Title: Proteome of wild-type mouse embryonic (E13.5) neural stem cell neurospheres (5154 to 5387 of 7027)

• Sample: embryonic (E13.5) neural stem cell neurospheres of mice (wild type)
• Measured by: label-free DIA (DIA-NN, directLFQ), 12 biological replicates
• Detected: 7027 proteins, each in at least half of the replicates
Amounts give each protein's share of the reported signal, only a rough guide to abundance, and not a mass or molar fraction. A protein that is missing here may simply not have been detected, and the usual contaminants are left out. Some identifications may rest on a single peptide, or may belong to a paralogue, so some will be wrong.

symbol	protein id	protein name	amount (ppm)	found in
Retreg3	Q9CQV4	Reticulophagy regulator 3	7.3	6/12
Haus3	Q8QZX2	HAUS augmin-like complex subunit 3	7.3	9/12
Iqsec2/Iqsec1	Q5DU25	IQ motif and SEC7 domain-containing protein 2	7.3	12/12
Gprasp2	Q8BUY8	G-protein coupled receptor-associated sorting protein 2	7.3	12/12
Tmem38a	Q3TMP8	Trimeric intracellular cation channel type A	7.3	8/12
Myo15b	I7HPW8	Myosin XVB	7.3	11/12
Coq9	Q8K1Z0	Ubiquinone biosynthesis protein COQ9, mitochondrial	7.3	12/12
Limd1	Q9QXD8	LIM domain-containing protein 1	7.3	10/12
Arl6ip1	Q9JKW0	ADP-ribosylation factor-like protein 6-interacting protein 1	7.2	9/12
Fam171a1	A2ATK9	Family with sequence similarity 171, member A1	7.2	12/12
Fgf2	P15655	Fibroblast growth factor 2	7.2	12/12
Crtap	Q9CYD3	Cartilage-associated protein	7.2	10/12
Ppp2r3a	B2RXC8	3222402P14Rik protein	7.2	12/12
Wls	Q6DID7	Protein wntless homolog	7.2	12/12
Ppard	P35396	Peroxisome proliferator-activated receptor delta	7.2	11/12
Trp53i11	Q4QQM4	Tumor protein p53-inducible protein 11	7.2	12/12
Commd9	Q8K2Q0	COMM domain-containing protein 9	7.2	9/12
Morf4l2	Q9R0Q4	Mortality factor 4-like protein 2	7.2	12/12
Tyw5	A2RSX7	tRNA wybutosine-synthesizing protein 5	7.2	12/12
Plekha2	Q9ERS5	Pleckstrin homology domain-containing family A member 2	7.2	12/12
Ift27	Q9D0P8	Intraflagellar transport protein 27 homolog	7.2	11/12
Bcar1	Q61140	Breast cancer anti-estrogen resistance protein 1	7.2	12/12
Tuba3a	P05214	Tubulin alpha-3 chain	7.2	9/12
Taf6	Q62311	Transcription initiation factor TFIID subunit 6	7.2	12/12
Atp2b3	Q0VF55	Calcium-transporting ATPase	7.2	12/12
Nab1	Q61122	NGFI-A-binding protein 1	7.2	12/12
Dtx3	Q80V91	Probable E3 ubiquitin-protein ligase DTX3	7.2	12/12
Cltb	Q6IRU5	Clathrin light chain B	7.2	12/12
Thnsl2	Q80W22	Threonine synthase-like 2	7.2	8/12
Ubqln2	Q9QZM0	Ubiquilin-2	7.2	12/12
Ptprj	Q64455	Receptor-type tyrosine-protein phosphatase eta	7.1	12/12
Commd5	Q8R395	COMM domain-containing protein 5	7.1	12/12
Nfatc2ip	O09130	NFATC2-interacting protein	7.1	11/12
Bcl7a	Q9CXE2	B-cell CLL/lymphoma 7 protein family member A	7.1	12/12
Hint2	Q9D0S9	Adenosine 5'-monophosphoramidase HINT2	7.1	11/12
Lmbrd1	Q8K0B2	Lysosomal cobalamin transport escort protein LMBD1	7.1	12/12
Mrpl49	Q9CQ40	Large ribosomal subunit protein mL49	7.1	12/12
Derl1	Q99J56	Derlin-1	7.1	8/12
Tax1bp3	Q9DBG9	Tax1-binding protein 3	7.1	10/12
Kcmf1	Q80UY2	E3 ubiquitin-protein ligase KCMF1	7.1	11/12
Sox21	Q811W0	Transcription factor SOX-21	7.1	12/12
Stxbp5	Q8K400	Syntaxin-binding protein 5	7.1	12/12
Ddx49	Q4FZF3	Probable ATP-dependent RNA helicase DDX49	7.1	12/12
Ttc1	Q91Z38	Tetratricopeptide repeat protein 1	7.1	12/12
Ccnt1	Q9QWV9	Cyclin-T1	7.1	12/12
Clasrp	Q8CFC7	CLK4-associating serine/arginine rich protein	7.1	12/12
Slc7a6os	Q7TPE5	Probable RNA polymerase II nuclear localization protein SLC7A6OS	7.1	11/12
Cemip2	Q5FWI3	Cell surface hyaluronidase	7.1	11/12
Zswim8	Q3UHH1	Zinc finger SWIM domain-containing protein 8	7.1	12/12
Yipf3	Q3UDR8	Protein YIPF3	7.1	12/12
Znf629	Q6A085	Zinc finger protein 629	7.1	12/12
Timm10	P62073	Mitochondrial import inner membrane translocase subunit Tim10	7	12/12
Trmt112	Q9DCG9	Multifunctional methyltransferase subunit TRM112-like protein	7	9/12
Gstcd	Q5RL51	Glutathione S-transferase C-terminal domain-containing protein	7	12/12
Rab34	Q64008	Ras-related protein Rab-34	7	12/12
Ppp2r2b	Q6ZWR4	Serine/threonine-protein phosphatase 2A 55 kDa regulatory subunit B beta isoform	7	9/12
Nuf2	Q99P69	Kinetochore protein Nuf2	7	11/12
Cutc	Q9D8X1	Copper homeostasis protein cutC homolog	7	12/12
Mrps18c	Q8R2L5	Small ribosomal subunit protein bS18m	7	10/12
Rnf5	O35445	E3 ubiquitin-protein ligase RNF5	7	12/12
Lamtor4	Q8CF66	Ragulator complex protein LAMTOR4	7	11/12
Dffa	O54786	DNA fragmentation factor subunit alpha	7	10/12
Tasor	Q69ZR9	Protein TASOR	7	9/12
Etnk1	Q9D4V0	Ethanolamine kinase 1	7	8/12
Bcas3	Q8CCN5	BCAS3 microtubule associated cell migration factor	7	12/12
Grk6	O70293	G protein-coupled receptor kinase 6	6.9	11/12
Prcc	Q9EQC8	Papillary Renal Cell carcinoma (Translocation-associated)	6.9	11/12
Adarb1	Q91ZS8	Double-stranded RNA-specific editase 1	6.9	9/12
Ubac1	Q8VDI7	Ubiquitin-associated domain-containing protein 1	6.9	12/12
Erf	P70459	ETS domain-containing transcription factor ERF	6.9	8/12
Kri1	Q8VDQ9	Protein KRI1 homolog	6.9	12/12
Yipf6	Q8BR70	Protein YIPF6	6.9	12/12
Nop53	Q8BK35	Ribosome biogenesis protein NOP53	6.9	12/12
Trim26	Q99PN3	Tripartite motif-containing protein 26	6.9	12/12
Braf	P28028	Serine/threonine-protein kinase B-raf	6.9	11/12
Fam185a	Q7TPD2	Protein FAM185A	6.9	12/12
Sfswap	Q3USH5	Splicing factor, suppressor of white-apricot homolog	6.9	12/12
Spg11	Q3UHA3	Spatacsin	6.9	12/12
St8sia2	O35696	Alpha-2,8-sialyltransferase 8B	6.9	12/12
Pfdn4	Q3UWL8	Prefoldin subunit 4	6.9	12/12
Rpusd2	Q149F1	Pseudouridylate synthase RPUSD2	6.9	10/12
Tom1	O88746	Target of Myb1 membrane trafficking protein	6.9	9/12
Mrps24	Q9CQV5	Small ribosomal subunit protein uS3m	6.8	11/12
Irgq	Q8VIM9	Immunity-related GTPase family Q protein	6.8	11/12
Ppcs	Q8VDG5	Phosphopantothenate--cysteine ligase	6.8	12/12
Ercc3	P49135	General transcription and DNA repair factor IIH helicase/translocase subunit XPB	6.8	12/12
Mib1	Q80SY4	E3 ubiquitin-protein ligase MIB1	6.8	12/12
Acad10	Q8K370	Acyl-CoA dehydrogenase family member 10	6.8	12/12
Mrpl57	Q9CQF8	Large ribosomal subunit protein mL63	6.8	12/12
Ntpcr	Q9CQA9	Cancer-related nucleoside-triphosphatase homolog	6.8	12/12
Wscd1	Q80XH4	Sialate:O-sulfotransferase 1	6.8	12/12
Rab3c/Rab3a/Rab3b	P62823	Ras-related protein Rab-3C	6.8	12/12
Nfyb	P63139	Nuclear transcription factor Y subunit beta	6.8	12/12
Znf48	Q3US17	Zinc finger protein 48	6.8	10/12
Vav1/Vav3	P27870	Proto-oncogene vav	6.8	12/12
Ggct	Q9D7X8	Gamma-glutamylcyclotransferase	6.8	12/12
Robo2	Q7TPD3	Roundabout homolog 2	6.8	11/12
Nsmce4a	G3XA30	Non-structural maintenance of chromosomes element 4	6.7	10/12
Tarbp2	P97473	RISC-loading complex subunit TARBP2	6.7	9/12
Fam193a	Q8CGI1	Protein FAM193A	6.7	12/12
Atp11c	Q9QZW0	Phospholipid-transporting ATPase 11C	6.7	9/12
Slbp	P97440	Histone RNA hairpin-binding protein	6.7	12/12
Exoc6	Q8R313	Exocyst complex component 6	6.7	12/12
Znf771	Q8BJ90	Zinc finger protein 771	6.7	11/12
Pus7l	Q8CE46	Pseudouridylate synthase PUS7L	6.7	12/12
Lysmd1	Q9D0E3	LysM and putative peptidoglycan-binding domain-containing protein 1	6.7	12/12
Neb	A0A571BF58	Nebulin	6.7	12/12
Ggps1	Q9WTN0	Geranylgeranyl pyrophosphate synthase	6.7	11/12
Ikzf5	Q8BU00	Zinc finger protein Pegasus	6.6	12/12
Stard3	Q61542	StAR-related lipid transfer protein 3	6.6	10/12
Ubl4a	P21126	Ubiquitin-like protein 4A	6.6	12/12
Bet1l	O35153	BET1-like protein	6.6	9/12
Crlf3	Q9Z2L7	Cytokine receptor-like factor 3	6.6	12/12
Gabarapl1	Q8R3R8	Gamma-aminobutyric acid receptor-associated protein-like 1	6.6	12/12
Cdc42se2	Q8BGH7	CDC42 small effector protein 2	6.6	12/12
Masp1	P98064	Mannan-binding lectin serine protease 1	6.6	12/12
Lpp	Q8BFW7	Lipoma-preferred partner homolog	6.6	12/12
Mrpl50	Q8VDT9	Large ribosomal subunit protein mL50	6.6	12/12
Nfrkb	Q6PIJ4	Nuclear factor related to kappa-B-binding protein	6.6	12/12
Zdhhc6	Q9CPV7	Palmitoyltransferase ZDHHC6	6.6	9/12
Adgrl1	Q80TR1	Adhesion G protein-coupled receptor L1	6.6	11/12
Tmed3	Q78IS1	Transmembrane emp24 domain-containing protein 3	6.6	9/12
Mrpl43	Q99N89	Large ribosomal subunit protein mL43	6.6	12/12
Mrpl12	Q9DB15	Large ribosomal subunit protein bL12m	6.6	12/12
Tcf20	Q9EPQ8	Transcription factor 20	6.6	11/12
Isoc2a	P85094	Isochorismatase domain-containing protein 2A	6.6	6/12
Ccna2	P51943	Cyclin-A2	6.6	9/12
Scarb1	Q61009	Scavenger receptor class B member 1	6.5	12/12
Mdga2	P60755	MAM domain-containing glycosylphosphatidylinositol anchor protein 2	6.5	12/12
Tfcp2	Q9ERA0	Alpha-globin transcription factor CP2	6.5	11/12
Pcmtd2	Q8BHD8	Protein-L-isoaspartate O-methyltransferase domain-containing protein 2	6.5	12/12
Etfrf1	Q91V16	Electron transfer flavoprotein regulatory factor 1	6.5	12/12
Pmm1	O35621	Phosphomannomutase 1	6.5	12/12
Zfp91	Q62511	E3 ubiquitin-protein ligase ZFP91	6.5	12/12
Pcdhb14	Q6PB90	Protocadherin beta-14	6.5	12/12
Myo16	Q5DU14	Unconventional myosin-XVI	6.5	12/12
Kif23	E9Q5G3	Kinesin-like protein KIF23	6.5	12/12
Trappc6b	Q9D289	Trafficking protein particle complex subunit 6B	6.5	12/12
Zgpat	Q8VDM1	Zinc finger CCCH-type with G patch domain-containing protein	6.5	12/12
Cks2	P56390	Cyclin-dependent kinases regulatory subunit 2	6.5	11/12
Pms1	Q8K119	PMS1 homolog 1, mismatch repair system component	6.5	11/12
Pank3	Q8R2W9	Pantothenate kinase 3	6.5	12/12
Fig4	Q91WF7	Polyphosphoinositide phosphatase	6.4	12/12
Rpp38	Q80UU2	Ribonuclease P protein subunit p38	6.4	12/12
Mettl15	Q9DCL4	12S rRNA N(4)-cytidine methyltransferase METTL15	6.4	12/12
Nktr	P30415	NK-tumor recognition protein	6.4	11/12
Mettl2	Q8BMK1	tRNA N(3)-cytidine methyltransferase METTL2	6.4	12/12
Pawr	Q925B0	PRKC apoptosis WT1 regulator protein	6.4	12/12
Trim3	Q9R1R2	Tripartite motif-containing protein 3	6.4	12/12
B3gat3	P58158	Galactosylgalactosylxylosylprotein 3-beta-glucuronosyltransferase 3	6.4	12/12
Dpp7	Q9ET22	Dipeptidyl peptidase 2	6.4	12/12
Fhip2a	Q8CDM8	FHF complex subunit HOOK interacting protein 2A	6.4	10/12
Tmem205	Q91XE8	Transmembrane protein 205	6.4	9/12
Ptprd	Q64487	Receptor-type tyrosine-protein phosphatase delta	6.4	11/12
Ibtk	Q6ZPR6	Inhibitor of Bruton tyrosine kinase	6.4	12/12
Zyx	Q62523	Zyxin	6.4	10/12
Mpp1	P70290	55 kDa erythrocyte membrane protein	6.4	12/12
Kmt2b	O08550	Histone-lysine N-methyltransferase 2B	6.4	12/12
Fn1	P11276	Fibronectin	6.4	9/12
Tmem167a	Q9CR64	Protein kish-A	6.3	12/12
Anks1a	P59672	Ankyrin repeat and SAM domain-containing protein 1A	6.3	11/12
Dipk2a	Q3USZ8	Divergent protein kinase domain 2A	6.3	8/12
Hs1bp3	Q3TC93	HCLS1-binding protein 3	6.3	12/12
Fiz1	Q9WTJ4	Flt3-interacting zinc finger protein 1	6.3	11/12
Afap1l2	Q5DTU0	Actin filament-associated protein 1-like 2	6.3	8/12
Abhd11	Q8K4F5	sn-1-specific diacylglycerol lipase ABHD11	6.3	11/12
Znf593	Q9DB42	Zinc finger protein 593	6.3	12/12
Cux1	P53564	Homeobox protein cut-like 1	6.3	12/12
Suv39h1	O54864	Histone-lysine N-methyltransferase SUV39H1	6.3	12/12
Gfod2	Q9CYH5	Glucose-fructose oxidoreductase domain-containing protein 2	6.3	12/12
Ralgps2	Q9ERD6	Ras-specific guanine nucleotide-releasing factor RalGPS2	6.3	11/12
Fstl4	Q5STE3	Follistatin-related protein 4	6.3	9/12
Manea	Q6NXH2	Glycoprotein endo-alpha-1,2-mannosidase	6.3	12/12
Mnat1	P51949	CDK-activating kinase assembly factor MAT1	6.3	12/12
Pxmp2	P42925	Peroxisomal membrane protein 2	6.3	12/12
Magee1	Q6PCZ4	Melanoma-associated antigen E1	6.3	11/12
Armcx2	Q6A058	Armadillo repeat-containing X-linked protein 2	6.3	12/12
Rnaseh2c	Q9CQ18	Ribonuclease H2 subunit C	6.3	12/12
Niban3	D3YZB0	Niban apoptosis regulator 3	6.3	12/12
Kctd10	Q922M3	BTB/POZ domain-containing adapter for CUL3-mediated RhoA degradation protein 3	6.3	12/12
Atp1a4	Q9WV27	Sodium/potassium-transporting ATPase subunit alpha-4	6.2	11/12
Nagpa	Q8BJ48	N-acetylglucosamine-1-phosphodiester alpha-N-acetylglucosaminidase	6.2	12/12
Pde4b	B1AWC9	Phosphodiesterase	6.2	12/12
Ccnh	Q61458	Cyclin-H	6.2	12/12
Pip4p1	Q3TWL2	Type 1 phosphatidylinositol 4,5-bisphosphate 4-phosphatase	6.2	11/12
Tax1bp1	Q3UKC1	Tax1-binding protein 1 homolog	6.2	12/12
Nde1	Q9CZA6	Nuclear distribution protein nudE homolog 1	6.2	12/12
Polrmt	Q8BKF1	DNA-directed RNA polymerase, mitochondrial	6.2	8/12
Man2a1	P27046	Alpha-mannosidase 2	6.2	12/12
Chchd1	Q9CQA6	Small ribosomal subunit protein mS37	6.2	12/12
Hus1	Q8BQY8	Checkpoint protein HUS1	6.2	11/12
Pam16	Q9CQV1	Mitochondrial import inner membrane translocase subunit TIM16	6.2	11/12
Cpne7	Q0VE82	Copine-7	6.1	12/12
Trir	Q9D735	Telomerase RNA component interacting RNase	6.1	12/12
Nfic/Nfix/Nfib/…	P70255	Nuclear factor 1 C-type	6.1	10/12
Has3	O08650	Hyaluronan synthase 3	6.1	11/12
Pdpr	Q7TSQ8	Pyruvate dehydrogenase phosphatase regulatory subunit, mitochondrial	6.1	12/12
Nynrin	Q5DTZ0	Protein NYNRIN	6.1	12/12
Cnih4	Q9CX13	Protein cornichon homolog 4	6.1	8/12
Tmem147	Q9CQG6	BOS complex subunit TMEM147	6.1	9/12
Ralgapa2	A3KGS3	Ral GTPase-activating protein subunit alpha-2	6.1	9/12
Itsn2	Q9Z0R6	Intersectin-2	6.1	9/12
Anxa4	P97429	Annexin A4	6.1	10/12
Aptx	Q7TQC5	Aprataxin	6.1	12/12
Maco1	Q7TQE6	Macoilin	6.1	12/12
Mapk4	Q6P5G0	Mitogen-activated protein kinase 4	6.1	12/12
Nqo1	Q64669	NAD(P)H dehydrogenase [quinone] 1	6.1	12/12
Surf2	P09926	Surfeit locus protein 2	6.1	12/12
Chsy1	Q6ZQ11	Chondroitin sulfate synthase 1	6.1	11/12
Ptpn13	Q64512	Tyrosine-protein phosphatase non-receptor type 13	6.1	10/12
Slc9a9	Q8BZ00	Sodium/hydrogen exchanger 9	6	9/12
Aurkaip1	Q9DCJ7	Small ribosomal subunit protein mS38	6	12/12
Itgb1bp1	O35671	Integrin beta-1-binding protein 1	6	12/12
Trp53rka	Q5U452	non-specific serine/threonine protein kinase	6	12/12
Ehd2	Q8BH64	EH domain-containing protein 2	6	11/12
Snx29	Q9D3S3	Sorting nexin-29	6	10/12
Omg	Q63912	Oligodendrocyte-myelin glycoprotein	6	8/12
Sgf29	Q9DA08	SAGA-associated factor 29	6	11/12
Atp13a3	Q5XF89	Polyamine-transporting ATPase 13A3	6	12/12
Efnb1	P52795	Ephrin-B1	6	12/12
Gid4	Q9CPY6	Glucose-induced degradation protein 4 homolog	6	12/12
Slc38a10	Q5I012	Solute carrier family 38 member 10	6	12/12
Mpv17	P19258	Mitochondrial inner membrane protein Mpv17	6	12/12
Tmem126a	Q9D8Y1	Transmembrane protein 126A	6	9/12
Rab4b	Q91ZR1	Ras-related protein Rab-4B	6	6/12
Cfap298	Q8BL95	Cilia- and flagella-associated protein 298	6	12/12
Gcsh	Q91WK5	Glycine cleavage system H protein, mitochondrial	6	12/12
Maf1	Q9D0U6	Repressor of RNA polymerase III transcription MAF1 homolog	6	12/12
Prkag2	Q91WG5	5'-AMP-activated protein kinase subunit gamma-2	6	12/12
Tcp11l1	Q8BTG3	T-complex protein 11-like protein 1	6	12/12
Raph1	F2Z3U3	Ras association (RalGDS/AF-6) and pleckstrin homology domains 1	6	12/12
Rai1	Q61818	Retinoic acid-induced protein 1	5.9	12/12
Hmgn3	Q9DCB1	High mobility group nucleosome-binding domain-containing protein 3	5.9	12/12
Dnase2	P56542	Deoxyribonuclease-2-alpha	5.9	12/12